Title: Glycine max Heat shock protein 90-1 (HSP90A1)

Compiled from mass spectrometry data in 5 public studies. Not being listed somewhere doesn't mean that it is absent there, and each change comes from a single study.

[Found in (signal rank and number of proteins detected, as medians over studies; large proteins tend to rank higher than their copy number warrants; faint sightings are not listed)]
• alternative protein food: rank 670 of 4300 (1 study)
• leaf: rank 1300 of 7200 (1 study)
• radicle: rank 990 of 3100 (1 study)
• root: rank 1500 of 5500 (1 study)
• seed: rank 1400 of 3500 (1 study)